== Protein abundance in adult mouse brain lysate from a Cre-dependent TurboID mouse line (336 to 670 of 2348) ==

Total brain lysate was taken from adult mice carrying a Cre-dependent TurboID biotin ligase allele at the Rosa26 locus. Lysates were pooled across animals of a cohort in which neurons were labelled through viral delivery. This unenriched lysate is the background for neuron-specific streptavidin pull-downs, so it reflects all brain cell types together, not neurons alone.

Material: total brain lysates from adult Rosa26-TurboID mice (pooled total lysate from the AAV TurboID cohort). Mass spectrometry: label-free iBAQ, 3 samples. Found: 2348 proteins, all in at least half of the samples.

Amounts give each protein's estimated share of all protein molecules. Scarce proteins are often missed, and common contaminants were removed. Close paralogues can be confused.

336. Atp5mk — 0.044%
337. Sdhb — 0.044%
338. Eif4a2 — 0.044%
339. Psma5 — 0.044%
340. Actr3 — 0.043%
341. Atp6v1c1 — 0.043%
342. Ncdn — 0.043%
343. Tnr — 0.043%
344. Pdxk — 0.043%
345. Ndufa5 — 0.043%
346. Rplp2 — 0.043%
347. Atp2a2 — 0.042%
348. Otub1 — 0.042%
349. Rps20 — 0.042%
350. Rpl27 — 0.042%
351. Dpysl5 — 0.042%
352. Pdia3 — 0.042%
353. Myl6 — 0.042%
354. Scamp1 — 0.042%
355. Phb1 — 0.041%
356. Hspa9 — 0.041%
357. Rpsa — 0.041%
358. Prrt2 — 0.041%
359. Tufm — 0.041%
360. Sirpa — 0.04%
361. Slc12a5 — 0.04%
362. Dnajc5 — 0.04%
363. Rtn4 — 0.04%
364. Bcan — 0.04%
365. Ppp1r7 — 0.04%
366. Bin1 — 0.04%
367. Tceal3 — 0.04%
368. Scrn1 — 0.039%
369. Add2 — 0.039%
370. Alb — 0.039%
371. Echs1 — 0.039%
372. Rpl12 — 0.039%
373. Hnrnpa1 — 0.039%
374. Gng12 — 0.039%
375. Hprt1 — 0.039%
376. Canx — 0.039%
377. Anp32a — 0.039%
378. Qdpr — 0.038%
379. St13 — 0.038%
380. Rpl13 — 0.038%
381. Pafah1b2 — 0.038%
382. Pcsk1n — 0.038%
383. Csrp1 — 0.038%
384. Slc25a11 — 0.038%
385. Vapa — 0.037%
386. Ctsd — 0.037%
387. Rala/Ralb — 0.037%
388. Atp6v1d — 0.037%
389. Ndufab1 — 0.037%
390. Map1b — 0.037%
391. Synj1 — 0.037%
392. Ube2l3 — 0.036%
393. Hnrnpl — 0.036%
394. Pgrmc1 — 0.036%
395. C1qbp — 0.036%
396. Pfkp — 0.036%
397. Igsf8 — 0.036%
398. Tmod2 — 0.036%
399. Phb2 — 0.036%
400. Gltp — 0.036%
401. Gstm5 — 0.036%
402. Map1lc3a — 0.036%
403. Naca — 0.036%
404. Nipsnap1 — 0.036%
405. Pak1 — 0.036%
406. Ndufa9 — 0.036%
407. Cd47 — 0.035%
408. Tpm1 — 0.035%
409. Actn4 — 0.035%
410. Arpc1a — 0.035%
411. Gnaq — 0.035%
412. Gpd2 — 0.035%
413. Fabp3 — 0.035%
414. Ap2a2 — 0.035%
415. Arpc3 — 0.034%
416. Coro1a — 0.034%
417. Map2k1 — 0.034%
418. Suclg1 — 0.034%
419. Rps27 — 0.034%
420. Cmpk1 — 0.034%
421. Gmfb — 0.034%
422. Gnai1 — 0.033%
423. Sfpq — 0.033%
424. Rida — 0.033%
425. Cbr1 — 0.033%
426. Rtn3 — 0.033%
427. Enoph1 — 0.033%
428. Mtpn — 0.033%
429. Pitpna — 0.033%
430. Arl8a — 0.032%
431. Aldh5a1 — 0.032%
432. Srsf1 — 0.032%
433. Rpl23a — 0.032%
434. Rap2b/Rap2a — 0.032%
435. Rps14 — 0.032%
436. Hdhd2 — 0.032%
437. Ndufa11 — 0.032%
438. Rps7 — 0.031%
439. Tomm70 — 0.031%
440. Prnp — 0.031%
441. Cap2 — 0.031%
442. Fh — 0.031%
443. Dnm1l — 0.031%
444. Slc3a2 — 0.031%
445. Rack1 — 0.031%
446. Napg — 0.031%
447. Cct8 — 0.031%
448. Slc17a7 — 0.031%
449. Rpl34 — 0.031%
450. Hspa5 — 0.03%
451. Itpa — 0.03%
452. Ddah1 — 0.03%
453. Rps15 — 0.03%
454. Psma6 — 0.03%
455. Atp2b1 — 0.03%
456. Eloc — 0.03%
457. Slc2a3 — 0.03%
458. Aak1 — 0.03%
459. Ahcyl1 — 0.03%
460. Palm — 0.03%
461. Cadps — 0.03%
462. Ufm1 — 0.03%
463. Prkacb — 0.03%
464. Dbn1 — 0.03%
465. Ndufs8 — 0.029%
466. Gng3 — 0.029%
467. Eef2 — 0.029%
468. Rps9 — 0.029%
469. Rpl27a — 0.028%
470. Eef1d — 0.028%
471. Chchd3 — 0.028%
472. Cct6a — 0.027%
473. Sv2b — 0.027%
474. Dpysl3 — 0.027%
475. Cadm1 — 0.027%
476. Ddt — 0.027%, seen in 2 of 3
477. Phyhipl — 0.027%
478. Cryab — 0.027%
479. Psma2 — 0.027%
480. Arf6 — 0.027%
481. Cst3 — 0.027%
482. Nherf1 — 0.027%
483. Slc1a4 — 0.027%
484. Rplp0 — 0.027%
485. Rps3 — 0.026%
486. Nsfl1c — 0.026%
487. Rps8 — 0.026%
488. Bsg — 0.026%
489. Ndrg4 — 0.026%
490. Btf3l4 — 0.026%
491. Hagh — 0.026%
492. Rap1gds1 — 0.026%
493. Ube2m — 0.026%
494. Gsta4 — 0.026%
495. Tom1l2 — 0.026%
496. Cct3 — 0.026%
497. Sptbn2 — 0.026%
498. Cyb5r3 — 0.026%
499. Cct5 — 0.026%
500. Rps16 — 0.026%
501. Stip1 — 0.026%
502. Ndrg3 — 0.026%
503. Dlg4 — 0.026%
504. Syngr3 — 0.025%
505. Sh3glb2 — 0.025%
506. Prkcb — 0.025%
507. Fkbp2 — 0.025%
508. Hsph1 — 0.025%
509. Acadl — 0.025%
510. Gnaz — 0.025%
511. Sfxn3 — 0.025%
512. Rps17 — 0.025%
513. Cand1 — 0.024%
514. Ppp1r2 — 0.024%
515. Prkar2b — 0.024%
516. Ndufv2 — 0.024%
517. Pafah1b1 — 0.024%
518. Asrgl1 — 0.024%
519. Abracl — 0.024%
520. Tmed10 — 0.024%
521. Rad23b — 0.024%
522. Rpl30 — 0.024%
523. Dync1h1 — 0.024%
524. Oxr1 — 0.024%
525. Rpl9 — 0.024%
526. Ahcy — 0.023%
527. Slc32a1 — 0.023%
528. Arfgap1 — 0.023%
529. Sh3bgrl — 0.023%
530. Purb — 0.023%
531. Fus — 0.023%
532. Rpl10a — 0.023%
533. Cfl2 — 0.023%
534. Sars1 — 0.023%
535. Impa1 — 0.023%
536. Hnrnpc — 0.023%
537. Nap1l1 — 0.023%
538. Apoe — 0.023%
539. Opcml — 0.023%
540. Atcay — 0.023%
541. Ddx5 — 0.022%
542. Dctn1 — 0.022%
543. Ak4 — 0.022%
544. Tollip — 0.022%
545. Ppp2r2a — 0.022%
546. Coro1c — 0.022%
547. Srsf3 — 0.022%
548. Pdcd6 — 0.022%
549. Set — 0.022%
550. Ppid — 0.022%
551. Nipsnap2 — 0.022%
552. Pdxp — 0.022%
553. Cct7 — 0.022%
554. Pfkl — 0.022%
555. Phyhip — 0.022%
556. Eif1/Eif1b — 0.022%
557. Vat1l — 0.022%
558. Ndufs2 — 0.021%
559. Lsamp — 0.021%
560. Ensa/Arpp19 — 0.021%
561. Akr1b1 — 0.021%
562. Cox5a — 0.021%
563. Rps19 — 0.021%
564. Psmb4 — 0.021%
565. Nutf2 — 0.021%
566. Ndufc2 — 0.021%
567. Myh10 — 0.021%
568. Ndufb8 — 0.021%
569. Get3 — 0.021%
570. Slc8a2 — 0.021%
571. Omg — 0.021%
572. Taldo1 — 0.021%
573. Napa — 0.021%
574. Hnrnpu — 0.021%
575. Kras — 0.021%
576. Npepps — 0.021%
577. Nfasc — 0.021%
578. Vapb — 0.02%
579. Ndufs4 — 0.02%
580. Ndufa2 — 0.02%
581. Actn1 — 0.02%
582. Rpl23 — 0.02%
583. Hmgb1 — 0.02%
584. Prkcg — 0.02%
585. Fabp7 — 0.02%
586. Cyb5a — 0.02%
587. Dync1i1 — 0.02%
588. Arpc5 — 0.02%
589. Cpne6 — 0.02%
590. Rpl8 — 0.02%
591. Gls — 0.02%
592. Usp5 — 0.02%
593. Rpl10/Rpl10l — 0.02%
594. Sub1 — 0.02%
595. Txn2 — 0.02%
596. Anxa5 — 0.02%
597. Ppp1r1a — 0.02%
598. Ank2 — 0.019%
599. Grhpr — 0.019%
600. Gdap1l1 — 0.019%
601. Dpysl4 — 0.019%
602. Tbca — 0.019%
603. Tppp3 — 0.019%
604. Lancl2 — 0.019%
605. Psmb3 — 0.019%
606. Nefh — 0.019%
607. Cndp2 — 0.019%
608. Spr — 0.019%
609. Akr1a1 — 0.019%
610. Mtch2 — 0.019%
611. Atp1b3 — 0.019%
612. Cyrib — 0.019%
613. Gpd1l — 0.019%
614. Rpl24 — 0.019%
615. Mff — 0.019%
616. Cd200 — 0.019%
617. Ap1b1 — 0.018%
618. Rpl36a — 0.018%
619. Tfg — 0.018%
620. Dync1li2 — 0.018%
621. Ppp1cb — 0.018%
622. Ndufb3 — 0.018%
623. Srr — 0.018%
624. Aldh2 — 0.018%
625. Ttyh1 — 0.018%
626. Ppp3cb — 0.018%
627. Rpl6 — 0.018%
628. Slc4a4 — 0.018%
629. Mtnd5 — 0.018%
630. Rps6 — 0.018%
631. Lgi1 — 0.018%
632. Matr3 — 0.018%
633. Dmtn — 0.018%
634. Nudc — 0.018%
635. Rgs7 — 0.017%
636. Dclk1 — 0.017%
637. Serbp1 — 0.017%
638. Prkcsh — 0.017%
639. Psat1 — 0.017%
640. Actr1a — 0.017%
641. Baiap2 — 0.017%
642. Psma7/Psma8 — 0.017%
643. Ppa1 — 0.017%
644. Plpp3 — 0.017%
645. Homer1 — 0.017%
646. Brk1 — 0.017%
647. Arhgap1 — 0.017%
648. Eef1g — 0.017%
649. Slc25a10 — 0.017%
650. Stx12 — 0.017%
651. Hpcal1 — 0.017%
652. Tomm20 — 0.017%
653. Pabpc1 — 0.017%
654. Sccpdh — 0.017%
655. Psma3 — 0.017%
656. Ppib — 0.017%
657. Ermn — 0.017%
658. Sri — 0.017%
659. Wbp2 — 0.017%
660. Wasf1 — 0.017%
661. Pcbp2 — 0.017%
662. Rpl28 — 0.017%
663. Septin2 — 0.017%
664. Ndrg1 — 0.017%
665. Lmna — 0.017%
666. Myo5a — 0.016%
667. Plcb1 — 0.016%
668. Cspg5 — 0.016%
669. Pip4k2a — 0.016%
670. Ctsb — 0.016%